## scyl-1, Protein kinase domain-containing protein, Caenorhabditis elegans

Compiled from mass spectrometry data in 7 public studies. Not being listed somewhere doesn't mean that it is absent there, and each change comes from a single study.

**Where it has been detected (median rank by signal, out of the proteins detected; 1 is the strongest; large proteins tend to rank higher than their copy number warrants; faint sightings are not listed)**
  young adult [#2200 of 4900 (1 study)]
  whole animal [#2600 of 5000 (3 studies, 2400 to 3000)]
  whole organism [#3200 of 5200 (2 studies, 2900 to 3400)]

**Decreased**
  added Hsp17 vs no added chaperone — soluble fraction of lysate from non-synchronized hsp-17 deletion Caenorhabditis elegans heated at 37 °C — 2.3-fold (n=4)
  added Sip1 vs no added chaperone — soluble fraction of lysate from non-synchronized hsp-17 deletion Caenorhabditis elegans heated at 37 °C — 3.8-fold (n=4)

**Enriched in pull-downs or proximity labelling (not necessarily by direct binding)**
  Hsp16.2 pull-down vs pre-immune serum control, at 20 °C — antiserum co-immunoprecipitations from lysate of mixed-stage Caenorhabditis elegans worms — 2.6-fold (n=3)